## Sus scrofa USH1C USH1 protein network component harmonin

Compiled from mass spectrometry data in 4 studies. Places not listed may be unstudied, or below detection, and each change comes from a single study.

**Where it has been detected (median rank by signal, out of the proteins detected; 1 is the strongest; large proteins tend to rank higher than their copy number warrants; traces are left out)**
- jejunum; no. 1000 of 3500 (1 study)
- duodenum; no. 1100 of 3500 (1 study)
- kidney; no. 1100 of 3300 (1 study)
- ileum; no. 1200 of 3300 (1 study)
- distal colon; no. 2100 of 3200 (1 study)
- cecum; no. 2300 of 3500 (1 study)
- liver; no. 3900 of 5600 (1 study)

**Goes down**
- antioxidant supplementation vs none, both on mycotoxin-contaminated diet — cytosolic fraction of kidney from weaned piglets — 1.6-fold (n=4)